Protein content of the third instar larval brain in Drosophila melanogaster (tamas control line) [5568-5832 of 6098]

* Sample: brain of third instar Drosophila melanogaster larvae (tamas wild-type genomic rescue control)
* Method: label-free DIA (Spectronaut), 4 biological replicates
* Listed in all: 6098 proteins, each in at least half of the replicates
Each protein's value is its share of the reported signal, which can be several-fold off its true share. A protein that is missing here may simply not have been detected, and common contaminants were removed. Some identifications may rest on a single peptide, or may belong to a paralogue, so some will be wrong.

* cerv (E3 SUMO-protein ligase NSE2); 3.3 ppm
* E(var)3-9 (Enhancer of variegation 3-9); 3.3 ppm
* brn (Beta-1,3-galactosyltransferase brn); 3.3 ppm
* Muc26B (Mucin 26B); 3.3 ppm
* drpr (Protein draper); 3.3 ppm
* Spc25 (Kinetochore protein Spc25); 3.3 ppm
* galla-1 (MIP18 family protein galla-1); 3.3 ppm
* GluClalpha (Glutamate-gated chloride channel); 3.3 ppm
* CG15303 (FI20035p1); 3.3 ppm
* NEST:bs15f01 (Uncharacterized protein, isoform G); 3.3 ppm
* IntS2 (Integrator complex subunit 2); 3.3 ppm
* Dora (Zinc finger SWIM domain-containing protein 8 homolog); 3.2 ppm
* not (Ubiquitin carboxyl-terminal hydrolase nonstop); 3.2 ppm
* cos (Kinesin-like protein costa); 3.2 ppm
* yuri (Yuri gagarin, isoform N); 3.2 ppm
* Nnf1a (Nnf1a); 3.2 ppm
* wkd (TBC1 domain family member whacked); 3.2 ppm
* aSMase (Sphingomyelin phosphodiesterase); 3.2 ppm
* Ccp84Ad (Ccp84Ad); 3.2 ppm
* Pde8 (3',5'-cyclic-AMP phosphodiesterase); 3.2 ppm
* Oda (Ornithine decarboxylase antizyme); 3.2 ppm
* mus201 (FI23547p1); 3.1 ppm
* Gyc89Db (Soluble guanylate cyclase 89Db); 3.1 ppm
* Myo95E (Myosin 95E, isoform E); 3.1 ppm
* unc-13-4A (Unc-13-4A, isoform B); 3.1 ppm
* Cpr11A (Cuticular protein 11A); 3.1 ppm
* Dmel\CG8300 (LP10445p); 3.1 ppm
* Pop4 (Ribonuclease P protein subunit p29); 3.1 ppm
* Dysb (Dysbindin protein homolog); 3.1 ppm
* CG6108 (Uncharacterized protein, isoform H); 3.1 ppm
* mrn (General transcription factor IIH subunit 4); 3.1 ppm
* Cyp4p1 (Cytochrome P450 4p1); 3.1 ppm
* Kmn1 (CG1558-RA protein); 3.1 ppm
* Mrp4 (Multidrug resistance protein 4); 3.1 ppm
* vvl (POU domain protein CF1A); 3.1 ppm
* Dmel\CG13124 (GH06222p); 3.1 ppm
* Pepck1 (Phosphoenolpyruvate carboxykinase [GTP]); 3.1 ppm
* Arc2 (Activity-regulated cytoskeleton associated protein 2); 3.1 ppm
* ey (Paired box protein Pax-6); 3 ppm
* Dmel\CG4335 (Epsilon-trimethyllysine 2-oxoglutarate dioxygenase); 3 ppm
* CG13665 (CHK domain-containing protein); 3 ppm
* CG42683 (Uncharacterized protein, isoform B); 3 ppm
* Cpr60D (Cuticular protein 60D, isoform A); 3 ppm
* pasi2 (LD42595p); 3 ppm
* ear (ENL/AF9-related, isoform B); 3 ppm
* SecS (O-phosphoseryl-tRNA(Sec) selenium transferase); 3 ppm
* Dmel\CG14300 (GEO11304p1); 3 ppm
* hng1 (CG9437 protein); 3 ppm
* Lcp65Ag1/Lcp65Ag2 (Larval cuticle protein 65Ag1); 3 ppm
* Dmel\CG7203 (Uncharacterized protein, isoform B); 3 ppm
* Dmel\CG42846 (Uncharacterized protein); 2.9 ppm
* oc (Homeotic protein ocelliless); 2.9 ppm
* vir-1 (Virus-induced RNA 1, isoform G); 2.9 ppm
* Dmel\CG15611 (Uncharacterized protein, isoform A); 2.9 ppm
* AttC (Attacin-C); 2.9 ppm
* Pex6 (Peroxin 6, isoform D); 2.9 ppm
* anon-WO0172774.149 (Kinase); 2.9 ppm
* Ugt36A1 (IP04436p); 2.9 ppm
* magu (Magu, isoform F); 2.9 ppm
* Dmel\CG11436 (LD19190p); 2.9 ppm
* BcDNA:RE60135 (U6 snRNA-associated Sm-like protein LSm5); 2.9 ppm
* Octbeta3R (Octopamine receptor beta-3R); 2.9 ppm
* MICAL-like (LD45758p); 2.9 ppm
* retn (Protein dead ringer); 2.9 ppm
* prd1 (Pruning defect 1, isoform B); 2.8 ppm
* jhamt (Juvenile hormone acid O-methyltransferase); 2.8 ppm
* Acp1 (Adult cuticle protein 1); 2.8 ppm
* ine (Sodium- and chloride-dependent GABA transporter ine); 2.8 ppm
* Dmel\CG33995 (GEO13330p1); 2.8 ppm
* Dmel\CG14352 (Regulatory protein zeste); 2.8 ppm
* Dmel\CG32195 (Uncharacterized protein, isoform A); 2.8 ppm
* Cyp9b1 (Cytochrome P450 9b1); 2.8 ppm
* Dmel\CG3589 (Peroxisomal leader peptide-processing protease); 2.8 ppm
* Neurl4 (Neuralized E3 ubiquitin protein ligase 4); 2.8 ppm
* eap (4'-phosphopantetheinyl transferase); 2.8 ppm
* cid (Histone H3-like centromeric protein cid); 2.7 ppm
* CG33172 (tRNA (34-2'-O)-methyltransferase regulator WDR6); 2.7 ppm
* Rgl (Ral guanine nucleotide dissociation stimulator-like, isoform E); 2.7 ppm
* Dredd (Caspase-8); 2.7 ppm
* Dmel\CG5399 (GH25158p); 2.7 ppm
* CG7323 (Uncharacterized protein, isoform D); 2.7 ppm
* Dmel\CG16734 (Uncharacterized protein); 2.7 ppm
* Dmel\CG3308 (Deoxyribonuclease TATDN1); 2.7 ppm
* UKL (Peptidyl-prolyl cis-trans isomerase); 2.7 ppm
* stac (Protein unc-13 homolog 4B); 2.7 ppm
* bora (Protein aurora borealis); 2.7 ppm
* IRSp53 (Insulin receptor substrate 53 kDa, isoform A); 2.7 ppm
* Dmel\CG17109 (N-acyl-aliphatic-L-amino acid amidohydrolase); 2.7 ppm
* CG7159 (GH09510p); 2.7 ppm
* Arglu1 (Arginine and glutamate-rich protein 1); 2.7 ppm
* Dmel\CG31717 (AT30094p); 2.7 ppm
* Dmel\CG9380 (Uncharacterized protein, isoform D); 2.7 ppm
* BG:DS04929.1 (Anoctamin); 2.6 ppm
* FBgn0035611 (Uncharacterized protein, isoform A); 2.6 ppm
* Dmel\CG42516 (LD18062p1); 2.6 ppm
* E(z) (Histone-lysine N-methyltransferase E(z)); 2.6 ppm
* Dmel\CG30457 (Skin secretory protein xP2-like); 2.6 ppm
* Dmel\CG12099 (RING finger protein 10); 2.6 ppm
* Dmel\CG32085 (FI04525p); 2.6 ppm
* Dmel\CG9782 (RE04467p); 2.6 ppm
* loj (LD30746p); 2.6 ppm
* Dmel\CG12868 (IP04230p); 2.6 ppm
* Dmel\CG3437 (SAC3/GANP/THP3 conserved domain-containing protein); 2.6 ppm
* Blm (RecQ-like DNA helicase Blm); 2.6 ppm
* Hr39 (Nuclear hormone receptor FTZ-F1 beta); 2.6 ppm
* GstD6 (Glutathione S-transferase D6); 2.6 ppm
* CG5316 (Aprataxin-like protein); 2.6 ppm
* CG6316 (LD47413p); 2.6 ppm
* Dmel\CG14015 (RE57134p); 2.5 ppm
* Dmel\CG14650 (LD26442p); 2.5 ppm
* mh (Protein with SprT-like domain at the N terminus); 2.5 ppm
* Srpk79D (Serine-arginine protein kinase at 79D, isoform F); 2.5 ppm
* PGRP-LB (Peptidoglycan-recognition protein LB); 2.5 ppm
* dSLC5A3 (LD47995p); 2.5 ppm
* Cht5 (Chitinase 5); 2.5 ppm
* kat80 (Katanin p80 WD40 repeat-containing subunit B1); 2.5 ppm
* CG5098 (Uncharacterized protein CG5098); 2.5 ppm
* Tango10 (HL07962p); 2.5 ppm
* Dmel\CG18180 (Peptidase S1 domain-containing protein); 2.5 ppm
* Daao2 (D-amino acid oxidase 2, isoform B); 2.5 ppm
* Wdr59 (GATOR2 complex protein Wdr59); 2.5 ppm
* Osi6 (LD17368p); 2.5 ppm
* Alp4 (Alkaline phosphatase 4); 2.5 ppm
* ORMDL (ORM1-like protein); 2.5 ppm
* Surf6 (Surfeit locus protein 6 homolog); 2.5 ppm
* Dmel\CG8927 (FI23737p1); 2.4 ppm
* Set8 (Histone-lysine N-methyltransferase Set8); 2.4 ppm
* Traf6 (GH01161p); 2.4 ppm
* Cdc2rk (Cdc2-related kinase); 2.4 ppm
* Hsp70Ba/Hsp70Bc/Hsp70Bb/… (Major heat shock 70 kDa protein Ba); 2.4 ppm
* Dmel\CG5853 (FI22810p1); 2.4 ppm
* Dmel\CG30108 (TP53-regulated inhibitor of apoptosis 1); 2.4 ppm
* Acbp4 (Acyl-CoA binding protein 4); 2.4 ppm
* CG14604 (FI16633p1); 2.4 ppm
* BEST:LD13441 (RE38958p); 2.4 ppm
* Dmel\CG7135 (CHK domain-containing protein); 2.4 ppm
* cg16820 (GH15921p); 2.4 ppm
* drl (Tyrosine-protein kinase Drl); 2.4 ppm
* 38B.13 (FI02810p); 2.4 ppm
* Hira (Protein HIRA homolog); 2.4 ppm
* miple2 (Midkine and pleiotrophin 2, isoform D); 2.4 ppm
* Smg6 (GH14566p); 2.4 ppm
* CG30474 (Uncharacterized protein, isoform C); 2.4 ppm
* Amy-p/Amy-d (Alpha-amylase A); 2.4 ppm
* Nckx30C (Sodium/potassium/calcium exchanger Nckx30C); 2.4 ppm
* Adck1 (AarF domain-containing kinase 1); 2.4 ppm
* Coq4 (Ubiquinone biosynthesis protein COQ4 homolog, mitochondrial); 2.3 ppm
* Peritrophin-15a (Peritrophin-15a); 2.3 ppm
* BP1006 (Adenosine 5'-monophosphoramidase HINT3); 2.3 ppm
* Dmel\CG9921 (RE16337p); 2.3 ppm
* Gfrl (Glial cell line-derived neurotrophic family receptor-like, isoform I); 2.3 ppm
* Dmel\CG17047 (FI18409p1); 2.3 ppm
* Naa60 (N-alpha-acetyltransferase 60); 2.3 ppm
* Dmel\CG10918 (Uncharacterized protein); 2.3 ppm
* Dmel\CG34284 (HDC14388); 2.3 ppm
* kug (Fat-like cadherin-related tumor suppressor homolog); 2.3 ppm
* Blos1 (Biogenesis of lysosome-related organelles complex 1 subunit 1); 2.3 ppm
* beat-Vc (Beaten path Vc); 2.3 ppm
* Ance-4 (Angiotensin-converting enzyme); 2.3 ppm
* PGRP-SB1 (Peptidoglycan-recognition protein SB1); 2.3 ppm
* Ugt49C1 (UDP-glucuronosyltransferase); 2.3 ppm
* Hf (GH03980p); 2.3 ppm
* alpha-Est1 (Alpha-Esterase-1); 2.3 ppm
* dRNF34 (Uncharacterized protein, isoform A); 2.3 ppm
* exu (Maternal protein exuperantia); 2.3 ppm
* Ctu2 (Cytoplasmic tRNA 2-thiolation protein 2); 2.3 ppm
* Dmel\CG15803 (Uncharacterized protein, isoform C); 2.3 ppm
* Dmel\CG14971 (FI19868p1); 2.2 ppm
* Dmel\CG10494 (phosphoribosylaminoimidazolesuccinocarboxamide synthase); 2.2 ppm
* Acsx5 (RE54693p); 2.2 ppm
* Rad17 (Rad17); 2.2 ppm
* Dmel\CG11550 (CRAL-TRIO domain-containing protein); 2.2 ppm
* rdgA (Eye-specific diacylglycerol kinase); 2.2 ppm
* Dmel\CG15744 (Remoulade); 2.2 ppm
* Cdk5alpha (Cyclin-dependent kinase 5 activator); 2.2 ppm
* mei-41 (Serine/threonine-protein kinase ATR); 2.2 ppm
* CG15639 (Headbutt, isoform E); 2.2 ppm
* Dmel\CG5439 (LD35592p); 2.2 ppm
* ssp3 (LD01527p); 2.2 ppm
* Tdc1 (FI02861p); 2.2 ppm
* Est-6 (Esterase-6); 2.2 ppm
* fzy (Cell division cycle protein 20 homolog); 2.2 ppm
* Jhbp1 (Juvenile hormone binding protein 1); 2.2 ppm
* Blos2 (Biogenesis of lysosome-related organelles complex 1 subunit 2); 2.2 ppm
* Nepl18 (Neprilysin-like 18); 2.2 ppm
* Naam (nicotinamidase); 2.2 ppm
* Dmel\CG13063 (GEO11545p1); 2.2 ppm
* Dmel\CG9992 (Uncharacterized protein, isoform B); 2.1 ppm
* stumps (Stumps, isoform D); 2.1 ppm
* Sytalpha (MIP05618p); 2.1 ppm
* Vlet (COMM domain-containing protein 10 homolog Vlet); 2.1 ppm
* CARPA (Carbonic anhydrase-related protein A, isoform B); 2.1 ppm
* c; 2.1 ppm
* Cyp309a1 (Probable cytochrome P450 309a1); 2.1 ppm
* Cpr47Ec (Cuticular protein 47Ec); 2.1 ppm
* Khk (RE49431p); 2.1 ppm
* Vang (Vang-like protein); 2.1 ppm
* Dmel\CG1492 (RE13973p); 2.1 ppm
* Spn43Ad (RE27547p); 2.1 ppm
* Sardh (Sarcosine dehydrogenase); 2.1 ppm
* Dmel\CG10031 (BPTI/Kunitz inhibitor domain-containing protein); 2.1 ppm
* anon-EST:Posey170 (Uncharacterized protein, isoform E); 2.1 ppm
* RyR (Ryanodine receptor); 2.1 ppm
* anon-EST:Posey262 (SD22308p); 2.1 ppm
* GH05741 (Carboxylic ester hydrolase); 2.1 ppm
* beta4GalNAcTB (Beta1,4-N-acetylgalactosaminyltransferase B); 2.1 ppm
* CG4928 (UNC93-like protein); 2.1 ppm
* Dmel\CG10062 (FXNA-like protease); 2.1 ppm
* Tsen54 (tRNA splicing endonuclease subunit 54); 2.1 ppm
* CG9004 (Nucleolar MIF4G domain-containing protein 1 homolog); 2.1 ppm
* Zcchc7 (Zinc finger CCHC-type containing 7); 2.1 ppm
* cta (Guanine nucleotide-binding protein subunit alpha homolog); 2.1 ppm
* Dmel\CG13384 (Uncharacterized protein, isoform D); 2.1 ppm
* Dmel\CG12268 (Fatty acyl-CoA reductase); 2.1 ppm
* Spn28Dc (Serine protease inhibitor 28Dc); 2.1 ppm
* Dmel\CG5773 (CG5773 protein); 2 ppm
* spab (Space blanket); 2 ppm
* EG:103E12.2 (GH18858p); 2 ppm
* lmgB (AT07979p2); 2 ppm
* Dmel\CG3106 (GH10201p); 2 ppm
* NaCP60E (Sodium channel protein 60E); 2 ppm
* Jon25Biii (Jonah 25Biii); 2 ppm
* Dmel\CG18213 (Uncharacterized protein, isoform C); 2 ppm
* Dmel\CG4558 (Uncharacterized protein, isoform B); 2 ppm
* Dmel\CG6398 (LD36024p); 2 ppm
* dMPC2 (Mitochondrial pyruvate carrier); 2 ppm
* ksr (AT08303p); 2 ppm
* Dmel\CG14855 (MFS domain-containing protein); 2 ppm
* NimC1 (Nimrod C1, isoform A); 2 ppm
* Archease (Protein archease-like); 2 ppm
* Dmel\CG7378 (Dual specificity protein phosphatase); 2 ppm
* Dmel\CG5162 (FI01450p); 2 ppm
* SecCl (pH-sensitive chloride channel 2); 2 ppm
* Dmel\CG9312 (GH09754p); 2 ppm
* CG3884-RB (IP19903p); 2 ppm
* bgm (Very long-chain-fatty-acid--CoA ligase bubblegum); 2 ppm
* Nep4 (Neprilysin-4); 2 ppm
* SPE (Spaetzle-processing enzyme); 2 ppm
* Dmel\CG1360 (RE27803p); 2 ppm
* Dmel\CG4306 (Gamma-glutamylcyclotransferase); 2 ppm
* FASN2 (3-oxoacyl-[acyl-carrier-protein] reductase); 1.9 ppm
* Dmel\CG9988 (FI09337p); 1.9 ppm
* TotC (Protein Turandot C); 1.9 ppm
* Cyp12d1-p (Probable cytochrome P450 12d1 proximal, mitochondrial); 1.9 ppm
* BcDNA:GH02603 (Uncharacterized protein, isoform A); 1.9 ppm
* NimB5 (IP09831p); 1.9 ppm
* BcDNA:GH05731 (GH05731p); 1.9 ppm
* Trm7-34 (tRNA (guanosine(34)-2'-O)-methyltransferase); 1.9 ppm
* Hsp70Ab/Hsp70Aa (Major heat shock 70 kDa protein Ab); 1.9 ppm
* bs (Serum response factor homolog); 1.9 ppm
* Decay (AT03047p); 1.9 ppm
* disp (Protein dispatched); 1.9 ppm
* Atg18b (Autophagy-related 18b, isoform A); 1.9 ppm
* CG15607 (Uncharacterized protein, isoform C); 1.9 ppm
* Adcy1 (Adenylate cyclase 1); 1.9 ppm
* mmy (Mummy, isoform B); 1.9 ppm
* Dmel\CG32856 (Uncharacterized protein, isoform A); 1.9 ppm
* pio (GH04558p); 1.9 ppm
* Irk1 (Inwardly rectifying potassium channel 1, isoform E); 1.9 ppm
* CG13588 (RNase NYN domain-containing protein); 1.9 ppm
* beat-IV (Beaten path IV, isoform B); 1.9 ppm
* BcDNA:RE50345 (FI07420p); 1.9 ppm
* CG30010 (UPF0598 protein CG30010); 1.8 ppm
* Topors (E3 ubiquitin-protein ligase Topors); 1.8 ppm
* Ugt35C1 (UDP-glucuronosyltransferase); 1.8 ppm